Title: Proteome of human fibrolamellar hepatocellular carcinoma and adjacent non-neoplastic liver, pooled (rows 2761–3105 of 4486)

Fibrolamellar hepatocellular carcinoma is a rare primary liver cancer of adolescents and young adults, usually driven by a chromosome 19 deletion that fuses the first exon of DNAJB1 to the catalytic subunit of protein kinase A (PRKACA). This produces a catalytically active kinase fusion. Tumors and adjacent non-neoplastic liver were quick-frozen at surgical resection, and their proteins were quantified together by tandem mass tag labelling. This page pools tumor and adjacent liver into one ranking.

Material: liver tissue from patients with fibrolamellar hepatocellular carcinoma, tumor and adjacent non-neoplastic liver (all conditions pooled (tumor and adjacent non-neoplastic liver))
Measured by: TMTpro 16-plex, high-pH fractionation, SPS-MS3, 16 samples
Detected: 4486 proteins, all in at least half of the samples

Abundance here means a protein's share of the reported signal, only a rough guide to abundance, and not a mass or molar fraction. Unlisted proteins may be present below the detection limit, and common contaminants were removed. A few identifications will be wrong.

MOB1A/MOB1B (MOB kinase activator 1A): 34 ppm; PDLIM7 (PDZ and LIM domain protein 7): 34 ppm; NCSTN (Nicastrin): 34 ppm; PPP2R5E (Serine/threonine-protein phosphatase 2A 56 kDa regulatory subunit epsilon isoform): 34 ppm; HSPB6 (Heat shock protein beta-6): 34 ppm; CCDC90B (Coiled-coil domain-containing protein 90B, mitochondrial): 34 ppm; IGKV4-1 (Immunoglobulin kappa variable 4-1): 34 ppm; SPG21 (Maspardin): 34 ppm; SH3GLB2 (Endophilin-B2): 34 ppm.
NTMT1 (N-terminal Xaa-Pro-Lys N-methyltransferase 1): 34 ppm; TOMM20 (Mitochondrial import receptor subunit TOM20 homolog): 34 ppm; RALGAPB (Ral GTPase-activating protein subunit beta): 34 ppm; MTCH1 (Mitochondrial carrier homolog 1): 34 ppm; SRP14 (Signal recognition particle 14 kDa protein): 34 ppm; PYCR2 (Pyrroline-5-carboxylate reductase 2): 34 ppm; RPL21 (Large ribosomal subunit protein eL21): 34 ppm; PFDN5 (Prefoldin subunit 5): 34 ppm; APOA2 (Apolipoprotein A-II): 34 ppm.
MTMR10 (Myotubularin-related protein 10): 34 ppm; KDM1A (Lysine-specific histone demethylase 1A): 34 ppm; EFL1 (Elongation factor-like GTPase 1): 34 ppm; GTPBP4 (GTP-binding protein 4): 34 ppm; DNAJC19 (Mitochondrial import inner membrane translocase subunit TIM14): 34 ppm; APPL2 (DCC-interacting protein 13-beta): 34 ppm; PODN (Podocan): 34 ppm; RMND1 (Required for meiotic nuclear division protein 1 homolog): 34 ppm; C4BPB (C4b-binding protein beta chain): 34 ppm.
LEMD2 (LEM domain-containing protein 2): 34 ppm; MZB1 (Marginal zone B- and B1-cell-specific protein): 34 ppm; SH3BGRL2 (SH3 domain-binding glutamic acid-rich-like protein 2): 34 ppm; GAS2 (Growth arrest-specific protein 2): 34 ppm; NUCKS1 (Nuclear ubiquitous casein and cyclin-dependent kinase substrate 1): 34 ppm; LETMD1 (LETM1 domain-containing protein 1): 34 ppm; PARN (Poly(A)-specific ribonuclease PARN): 34 ppm; EFEMP2 (EGF-containing fibulin-like extracellular matrix protein 2): 34 ppm; APOL1 (Apolipoprotein L1): 34 ppm.
GBP2 (Guanylate-binding protein 2): 34 ppm; NXF1 (Nuclear RNA export factor 1): 34 ppm; RRAGB (Ras-related GTP-binding protein B): 34 ppm; AGFG1 (Arf-GAP domain and FG repeat-containing protein 1): 34 ppm; FYCO1 (FYVE and coiled-coil domain-containing protein 1): 33 ppm; SULT1E1 (Sulfotransferase 1E1): 33 ppm; BRIX1 (Ribosome biogenesis protein BRX1 homolog): 33 ppm; ENSA (Alpha-endosulfine): 33 ppm; UGT1A1 (UDP-glucuronosyltransferase 1A1): 33 ppm.
LGALSL (Galectin-related protein): 33 ppm; COX5A (Cytochrome c oxidase subunit 5A, mitochondrial): 33 ppm; PF4/PF4V1 (Platelet factor 4): 33 ppm; GOLM1 (Golgi membrane protein 1): 33 ppm; ITPRID2 (Protein ITPRID2): 33 ppm; CMPK2 (UMP-CMP kinase 2, mitochondrial): 33 ppm; GRAMD4 (GRAM domain-containing protein 4): 33 ppm; ADRM1 (Proteasomal ubiquitin receptor ADRM1): 33 ppm; SULT1B1 (Sulfotransferase 1B1): 33 ppm.
SULT1A4/SULT1A3 (Sulfotransferase 1A4): 33 ppm; CAPN5 (Calpain-5): 33 ppm; AGO1 (Protein argonaute-1): 33 ppm; DDX39A (ATP-dependent RNA helicase DDX39A): 33 ppm; KYAT3 (Kynurenine--oxoglutarate transaminase 3): 33 ppm; LRRFIP2 (Leucine-rich repeat flightless-interacting protein 2): 33 ppm; QTRT2 (Queuine tRNA-ribosyltransferase accessory subunit 2): 33 ppm; PHF5A (PHD finger-like domain-containing protein 5A): 33 ppm; TTC1 (Tetratricopeptide repeat protein 1): 33 ppm.
TUBG2/TUBG1 (Tubulin gamma-2 chain): 33 ppm; ARHGAP35 (Rho GTPase-activating protein 35): 33 ppm; DST (Dystonin): 33 ppm; GUK1 (Guanylate kinase): 33 ppm; NRBP2 (Nuclear receptor-binding protein 2): 33 ppm; ACAP2 (Arf-GAP with coiled-coil, ANK repeat and PH domain-containing protein 2): 33 ppm; KPNA6 (Importin subunit alpha-7): 33 ppm; DFFA (DNA fragmentation factor subunit alpha): 33 ppm; PPFIBP1 (Liprin-beta-1): 33 ppm.
MECR (Enoyl-[acyl-carrier-protein] reductase, mitochondrial): 33 ppm; GPT2 (Alanine aminotransferase 2): 33 ppm; OXCT1 (Succinyl-CoA:3-ketoacid coenzyme A transferase 1, mitochondrial): 33 ppm; UFM1 (Ubiquitin-fold modifier 1): 33 ppm; CD302 (CD302 antigen): 33 ppm; SLC37A4 (Glucose-6-phosphate exchanger SLC37A4): 33 ppm; TTC19 (Tetratricopeptide repeat protein 19, mitochondrial): 33 ppm; MX2 (Interferon-induced GTP-binding protein Mx2): 33 ppm; TOR1AIP2 (Torsin-1A-interacting protein 2): 33 ppm.
UQCC1 (Ubiquinol-cytochrome c reductase complex assembly factor 1): 33 ppm; ALDH1A3 (Retinaldehyde dehydrogenase 3): 33 ppm; SCAMP1 (Secretory carrier-associated membrane protein 1): 32 ppm; POLR2G (DNA-directed RNA polymerase II subunit RPB7): 32 ppm; AKAP9 (A-kinase anchor protein 9): 32 ppm; SETD7 (Histone-lysine N-methyltransferase SETD7): 32 ppm; ARMC10 (Armadillo repeat-containing protein 10): 32 ppm; BLOC1S1 (Biogenesis of lysosome-related organelles complex 1 subunit 1): 32 ppm; PDCD5 (Programmed cell death protein 5): 32 ppm.
TAP2 (Antigen peptide transporter 2): 32 ppm; UBE2L6 (Ubiquitin/ISG15-conjugating enzyme E2 L6): 32 ppm; AAMDC (Mth938 domain-containing protein): 32 ppm; ARMC8 (Armadillo repeat-containing protein 8): 32 ppm; MRPS5 (Small ribosomal subunit protein uS5m): 32 ppm; MRPL45 (Large ribosomal subunit protein mL45): 32 ppm; PTGFRN (Prostaglandin F2 receptor negative regulator): 32 ppm; SUPT5H (Transcription elongation factor SPT5): 32 ppm; PPP1R18 (Phostensin): 32 ppm.
IFIT2 (Interferon-induced protein with tetratricopeptide repeats 2): 32 ppm; BRCC3 (Lys-63-specific deubiquitinase BRCC36): 32 ppm; PHLDB2 (Pleckstrin homology-like domain family B member 2): 32 ppm; GORASP2 (Golgi reassembly-stacking protein 2): 32 ppm; NIP7 (60S ribosome subunit biogenesis protein NIP7 homolog): 32 ppm; SYNGR2 (Synaptogyrin-2): 32 ppm; CDC42EP4 (Cdc42 effector protein 4): 32 ppm; ADGRE5 (Adhesion G protein-coupled receptor E5): 32 ppm; REPS1 (RalBP1-associated Eps domain-containing protein 1): 32 ppm.
DTYMK (Thymidylate kinase): 32 ppm; QKI (KH domain-containing RNA-binding protein QKI): 31 ppm; ARL2 (ADP-ribosylation factor-like protein 2): 31 ppm; USP39 (Ubiquitin carboxyl-terminal hydrolase 39): 31 ppm; SNRPD1 (Small nuclear ribonucleoprotein Sm D1): 31 ppm; ADA (Adenosine deaminase): 31 ppm; RIC8A (Chaperone Ric-8A): 31 ppm; RFTN1 (Raftlin): 31 ppm; PARP4 (Protein mono-ADP-ribosyltransferase PARP4): 31 ppm.
ITGB5 (Integrin beta-5): 31 ppm; MRPL13 (Large ribosomal subunit protein uL13m): 31 ppm; CHMP4A (Charged multivesicular body protein 4a): 31 ppm; RPP30 (Ribonuclease P protein subunit p30): 31 ppm; TMLHE (Trimethyllysine dioxygenase, mitochondrial): 31 ppm; LNPK (Endoplasmic reticulum junction formation protein lunapark): 31 ppm; DNAJB12 (DnaJ homolog subfamily B member 12): 31 ppm; DPAGT1 (UDP-N-acetylglucosamine--dolichyl-phosphate N-acetylglucosaminephosphotransferase): 31 ppm; IFITM3/IFITM1/IFITM2 (Interferon-induced transmembrane protein 3): 31 ppm.
PPIH (Peptidyl-prolyl cis-trans isomerase H): 31 ppm; CISD3 (CDGSH iron-sulfur domain-containing protein 3, mitochondrial): 31 ppm; COG5 (Conserved oligomeric Golgi complex subunit 5): 31 ppm; PFDN2 (Prefoldin subunit 2): 31 ppm; MPDU1 (Mannose-P-dolichol utilization defect 1 protein): 31 ppm; KPNA1 (Importin subunit alpha-5): 31 ppm; KCTD12 (BTB/POZ domain-containing protein KCTD12): 31 ppm; UGT1A3/UGT1A5 (UDP-glucuronosyltransferase 1A3): 31 ppm; LYAR (Cell growth-regulating nucleolar protein): 31 ppm.
UBE4A (Ubiquitin conjugation factor E4 A): 31 ppm; SCRN2 (Secernin-2): 31 ppm; NSDHL (Sterol-4-alpha-carboxylate 3-dehydrogenase, decarboxylating): 31 ppm; BBOX1 (Gamma-butyrobetaine dioxygenase): 31 ppm; PTS (6-pyruvoyl tetrahydrobiopterin synthase): 31 ppm; EIF2D (Eukaryotic translation initiation factor 2D): 31 ppm; GRWD1 (Glutamate-rich WD repeat-containing protein 1): 31 ppm; SEH1L (Nucleoporin SEH1): 31 ppm; PACS1 (Phosphofurin acidic cluster sorting protein 1): 31 ppm.
DCUN1D1 (DCN1-like protein 1): 31 ppm; TNPO2 (Transportin-2): 31 ppm; PDF (Peptide deformylase, mitochondrial): 31 ppm; CPD (Carboxypeptidase D): 31 ppm; WDR43 (WD repeat-containing protein 43): 31 ppm; HNRNPLL (Heterogeneous nuclear ribonucleoprotein L-like): 31 ppm; FMO4 (Dimethylaniline monooxygenase [N-oxide-forming] 4): 31 ppm; ATXN2L (Ataxin-2-like protein): 31 ppm; MRPS35 (Small ribosomal subunit protein mS35): 30 ppm.
PRRC1 (Protein PRRC1): 30 ppm; NUMB (Protein numb homolog): 30 ppm; SDCBP (Syntenin-1): 30 ppm; PLA2G4A (Cytosolic phospholipase A2): 30 ppm; PAK1 (Serine/threonine-protein kinase PAK 1): 30 ppm; EPDR1 (Mammalian ependymin-related protein 1): 30 ppm; IL16 (Pro-interleukin-16): 30 ppm; CCDC124 (Coiled-coil domain-containing protein 124): 30 ppm; LCN2 (Neutrophil gelatinase-associated lipocalin): 30 ppm.
PCBD2 (Pterin-4-alpha-carbinolamine dehydratase 2): 30 ppm; TMEM109 (Voltage-gated monoatomic cation channel TMEM109): 30 ppm; PAFAH1B3 (Platelet-activating factor acetylhydrolase IB subunit alpha1): 30 ppm; GNL3 (Guanine nucleotide-binding protein-like 3): 30 ppm; COG8 (Conserved oligomeric Golgi complex subunit 8): 30 ppm; UBE2M (NEDD8-conjugating enzyme Ubc12): 30 ppm; NDUFAF1 (Complex I intermediate-associated protein 30, mitochondrial): 30 ppm; SYNJ2BP (Synaptojanin-2-binding protein): 30 ppm; EDEM3 (ER degradation-enhancing alpha-mannosidase-like protein 3): 30 ppm.
CHMP5 (Charged multivesicular body protein 5): 30 ppm; TP53BP1 (TP53-binding protein 1): 30 ppm; TPRKB (EKC/KEOPS complex subunit TPRKB): 30 ppm; MAN2B2 (Epididymis-specific alpha-mannosidase): 30 ppm; MRPL39 (Large ribosomal subunit protein mL39): 30 ppm; COMMD8 (COMM domain-containing protein 8): 30 ppm; BPNT2 (Golgi-resident adenosine 3',5'-bisphosphate 3'-phosphatase): 30 ppm; PGM5 (Phosphoglucomutase-like protein 5): 30 ppm; HTT (Huntingtin): 30 ppm.
VPS33B (Vacuolar protein sorting-associated protein 33B): 30 ppm; HDAC2 (Histone deacetylase 2): 30 ppm; SYMPK (Symplekin): 30 ppm; COG6 (Conserved oligomeric Golgi complex subunit 6): 30 ppm; CPB2 (Carboxypeptidase B2): 30 ppm; GATD1 (Glutamine amidotransferase-like class 1 domain-containing protein 1): 30 ppm; ABI3 (ABI gene family member 3): 30 ppm; NOSIP (Nitric oxide synthase-interacting protein): 30 ppm; WARS2 (Tryptophan--tRNA ligase, mitochondrial): 30 ppm.
MPHOSPH10 (U3 small nucleolar ribonucleoprotein protein MPP10): 30 ppm; SRSF10 (Serine/arginine-rich splicing factor 10): 30 ppm; BAG6 (Large proline-rich protein BAG6): 30 ppm; SLC25A18 (Mitochondrial glutamate carrier 2): 30 ppm; HSD3B7 (3 beta-hydroxysteroid dehydrogenase type 7): 30 ppm; MFN1 (Mitofusin-1): 30 ppm; VPS13A (Intermembrane lipid transfer protein VPS13A): 30 ppm; WDR12 (Ribosome biogenesis protein WDR12): 29 ppm; DTNA/DTNB (Dystrobrevin alpha): 29 ppm.
PALS2 (Protein PALS2): 29 ppm; NDUFAF5 (Arginine-hydroxylase NDUFAF5, mitochondrial): 29 ppm; BMS1 (Ribosome biogenesis protein BMS1 homolog): 29 ppm; TMEM263 (Transmembrane protein 263): 29 ppm; RBBP4 (Histone-binding protein RBBP4): 29 ppm; APPL1 (DCC-interacting protein 13-alpha): 29 ppm; GGPS1 (Geranylgeranyl pyrophosphate synthase): 29 ppm; PAXX (Protein PAXX): 29 ppm; SP100 (Nuclear autoantigen Sp-100): 29 ppm.
CYP4V2 (Cytochrome P450 4V2): 29 ppm; MTMR12 (Myotubularin-related protein 12): 29 ppm; PPP1R2/PPP1R2B (Protein phosphatase inhibitor 2): 29 ppm; MRPS23 (Small ribosomal subunit protein mS23): 29 ppm; COPS5 (COP9 signalosome complex subunit 5): 29 ppm; PSME4 (Proteasome activator complex subunit 4): 29 ppm; TOMM22 (Mitochondrial import receptor subunit TOM22 homolog): 29 ppm; MRPS34 (Small ribosomal subunit protein mS34): 29 ppm; IKBIP (Inhibitor of nuclear factor kappa-B kinase-interacting protein): 29 ppm.
AKAP13 (A-kinase anchor protein 13): 29 ppm; DDX24 (ATP-dependent RNA helicase DDX24): 29 ppm; YARS2 (Tyrosine--tRNA ligase, mitochondrial): 29 ppm; FAM136A (Protein FAM136A): 29 ppm; PRTN3 (Myeloblastin): 29 ppm; TIMM9 (Mitochondrial import inner membrane translocase subunit Tim9): 29 ppm; CAMP (Cathelicidin antimicrobial peptide): 29 ppm; NDUFAF3 (NADH dehydrogenase [ubiquinone] 1 alpha subcomplex assembly factor 3): 28 ppm; RFK (Riboflavin kinase): 28 ppm.
PRODH (Proline dehydrogenase 1, mitochondrial): 28 ppm; SNX18 (Sorting nexin-18): 28 ppm; VPS11 (Vacuolar protein sorting-associated protein 11 homolog): 28 ppm; TSTD1 (Thiosulfate:glutathione sulfurtransferase): 28 ppm; CDH13 (Cadherin-13): 28 ppm; PCYT1A/PCYT1B (Choline-phosphate cytidylyltransferase A): 28 ppm; MON2 (Protein MON2 homolog): 28 ppm; ILKAP (Integrin-linked kinase-associated serine/threonine phosphatase 2C): 28 ppm; PNPLA8 (Calcium-independent phospholipase A2-gamma): 28 ppm.
COL1A2 (Collagen alpha-2(I) chain): 28 ppm; UBL4A (Ubiquitin-like protein 4A): 28 ppm; SLC25A10 (Mitochondrial dicarboxylate carrier): 28 ppm; PEX5 (Peroxisomal targeting signal 1 receptor): 28 ppm; HAO2 (2-Hydroxyacid oxidase 2): 28 ppm; RAD23A (UV excision repair protein RAD23 homolog A): 28 ppm; KANK1 (KN motif and ankyrin repeat domain-containing protein 1): 28 ppm; LDAH (Lipid droplet-associated hydrolase): 28 ppm; WAS (Actin nucleation-promoting factor WAS): 28 ppm.
VAV1 (Proto-oncogene vav): 28 ppm; SF3B4 (Splicing factor 3B subunit 4): 28 ppm; MAGED2 (Melanoma-associated antigen D2): 28 ppm; MRPL19 (Large ribosomal subunit protein bL19m): 28 ppm; NUDCD2 (NudC domain-containing protein 2): 28 ppm; NEU1 (Sialidase-1): 28 ppm; PTK2 (Focal adhesion kinase 1): 28 ppm; TMEM43 (Transmembrane protein 43): 28 ppm; PPM1G (Protein phosphatase 1G): 28 ppm.
MOB2 (MOB kinase activator 2): 28 ppm; LPIN2 (Phosphatidate phosphatase LPIN2): 28 ppm; NRBP1 (Nuclear receptor-binding protein): 27 ppm; PAWR (PRKC apoptosis WT1 regulator protein): 27 ppm; SURF1 (Surfeit locus protein 1): 27 ppm; NUP160 (Nuclear pore complex protein Nup160): 27 ppm; DUSP23 (Dual specificity protein phosphatase 23): 27 ppm; CD59 (CD59 glycoprotein): 27 ppm; H1-10 (Histone H1.10): 27 ppm.
LAMTOR3 (Ragulator complex protein LAMTOR3): 27 ppm; AKAP11 (A-kinase anchor protein 11): 27 ppm; ANGPTL3 (Angiopoietin-related protein 3): 27 ppm; RPL19 (Large ribosomal subunit protein eL19): 27 ppm; SCO1 (Protein SCO1 homolog, mitochondrial): 27 ppm; SEC14L4/SEC14L6 (SEC14-like protein 4): 27 ppm; EXOSC7 (Exosome complex component RRP42): 27 ppm; TMX1 (Thioredoxin-related transmembrane protein 1): 27 ppm; PELO (Protein pelota homolog): 27 ppm.
RYR1 (Ryanodine receptor 1): 27 ppm; MAP2K3 (Dual specificity mitogen-activated protein kinase kinase 3): 27 ppm; PLEKHA6 (Pleckstrin homology domain-containing family A member 6): 27 ppm; OSBPL9 (Oxysterol-binding protein-related protein 9): 27 ppm; SCRIB (Protein scribble homolog): 27 ppm; ERBB2 (Receptor tyrosine-protein kinase erbB-2): 27 ppm; RBM17 (Splicing factor 45): 27 ppm; SHC1 (SHC-transforming protein 1): 27 ppm; RAB9A (Ras-related protein Rab-9A): 27 ppm.
PPP1R9B (Neurabin-2): 27 ppm; ATP5F1EP2/ATP5F1E (ATP synthase subunit epsilon-like protein, mitochondrial): 27 ppm; SLC7A2 (Cationic amino acid transporter 2): 27 ppm; RAE1 (mRNA export factor RAE1): 27 ppm; LIN7A (Protein lin-7 homolog A): 27 ppm; DOCK5 (Dedicator of cytokinesis protein 5): 27 ppm; ANXA9 (Annexin A9): 27 ppm; FXR1 (RNA-binding protein FXR1): 27 ppm; RBM47 (RNA-binding protein 47): 27 ppm.
MICU1 (Calcium uptake protein 1, mitochondrial): 27 ppm; C2CD5 (C2 domain-containing protein 5): 27 ppm; AARSD1 (Alanyl-tRNA editing protein Aarsd1): 26 ppm; PARP12 (Protein mono-ADP-ribosyltransferase PARP12): 26 ppm; PPBP (Platelet basic protein): 26 ppm; OLFML3 (Olfactomedin-like protein 3): 26 ppm; RAD21 (Double-strand-break repair protein rad21 homolog): 26 ppm; SLC27A3 (Long-chain fatty acid transport protein 3): 26 ppm; TMEM97 (Sigma intracellular receptor 2): 26 ppm.
OXR1 (Oxidation resistance protein 1): 26 ppm; TAX1BP3 (Tax1-binding protein 3): 26 ppm; GALNS (N-acetylgalactosamine-6-sulfatase): 26 ppm; MYO5B (Unconventional myosin-Vb): 26 ppm; TBC1D13 (TBC1 domain family member 13): 26 ppm; CSNK1A1 (Casein kinase I isoform alpha): 26 ppm; CYGB (Cytoglobin): 26 ppm; ALPL (Alkaline phosphatase, tissue-nonspecific isozyme): 26 ppm; STAG2 (Cohesin subunit SA-2): 26 ppm.
TOM1 (Target of Myb1 membrane trafficking protein): 26 ppm; NCLN (BOS complex subunit NCLN): 26 ppm; CDH2 (Cadherin-2): 26 ppm; EOGT (EGF domain-specific O-linked N-acetylglucosamine transferase): 26 ppm; ARMC1 (Armadillo repeat-containing protein 1): 26 ppm; GLRX5 (Glutaredoxin-related protein 5, mitochondrial): 26 ppm; THEM6 (Protein THEM6): 26 ppm; ARRB2 (Beta-arrestin-2): 26 ppm; SNAP23 (Synaptosomal-associated protein 23): 26 ppm.
RTN1 (Reticulon-1): 26 ppm; GRSF1 (G-rich sequence factor 1): 26 ppm; CPSF7 (Cleavage and polyadenylation specificity factor subunit 7): 26 ppm; IGFBP7 (Insulin-like growth factor-binding protein 7): 26 ppm; NMNAT1 (Nicotinamide/nicotinic acid mononucleotide adenylyltransferase 1): 26 ppm; TCOF1 (Treacle protein): 26 ppm; PPP1CA (Serine/threonine-protein phosphatase PP1-alpha catalytic subunit): 26 ppm; AGR2 (Anterior gradient protein 2 homolog): 26 ppm; ATE1 (Arginyl-tRNA--protein transferase 1): 26 ppm.
CLEC4G (C-type lectin domain family 4 member G): 26 ppm; TBK1 (Serine/threonine-protein kinase TBK1): 26 ppm; HMGA1 (High mobility group protein HMG-I/HMG-Y): 26 ppm; UBE2K (Ubiquitin-conjugating enzyme E2 K): 26 ppm; ELP2 (Elongator complex protein 2): 26 ppm; TMEM87A (Transmembrane protein 87A): 26 ppm; CCM2 (Cerebral cavernous malformations 2 protein): 26 ppm; GUCY1B1 (Guanylate cyclase soluble subunit beta-1): 26 ppm; STRN (Striatin): 25 ppm.
FES (Tyrosine-protein kinase Fes/Fps): 25 ppm; SAFB2 (Scaffold attachment factor B2): 25 ppm; CNPY2 (Protein canopy homolog 2): 25 ppm; TGFB1I1 (Transforming growth factor beta-1-induced transcript 1 protein): 25 ppm; BAG1 (BAG family molecular chaperone regulator 1): 25 ppm; LGALS8 (Galectin-8): 25 ppm; IL18 (Interleukin-18): 25 ppm; WASF2 (Actin-binding protein WASF2): 25 ppm; EEF1A2 (Elongation factor 1-alpha 2): 25 ppm.
VPS25 (Vacuolar protein-sorting-associated protein 25): 25 ppm; AP1S1 (AP-1 complex subunit sigma-1A): 25 ppm; PIK3C3 (Phosphatidylinositol 3-kinase catalytic subunit type 3): 25 ppm.